## Nat9, N-acetyltransferase 9 in Rattus norvegicus

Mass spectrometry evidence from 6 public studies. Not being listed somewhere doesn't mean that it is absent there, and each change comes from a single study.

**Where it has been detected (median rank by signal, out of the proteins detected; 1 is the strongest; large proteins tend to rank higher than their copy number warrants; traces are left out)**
• primitive heart tube  #2800 of 7100 (1 study)
• spermatocytes  #2400 of 4300 (1 study)
• spermatids  #2400 of 4200 (1 study)
• NR8383 cells  #3400 of 6000 (1 study)
• heart primordium  #3800 of 7200 (1 study)
• neurointermediate lobe of pituitary  #4700 of 6800 (1 study)
• INS-1E cells  #6400 of 10000 (1 study)

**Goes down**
• Torin1 vs untreated, wild type, in rat RCS chondrosarcoma cells: 1.8x (n=4)
• Torin1 vs untreated, Tex264 knockout, in rat RCS chondrosarcoma cells: 1.5x (n=4)

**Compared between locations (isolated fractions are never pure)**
• cytoplasm vs total lysate, in Rattus norvegicus INS-1E cells: 2.4x higher (n=3)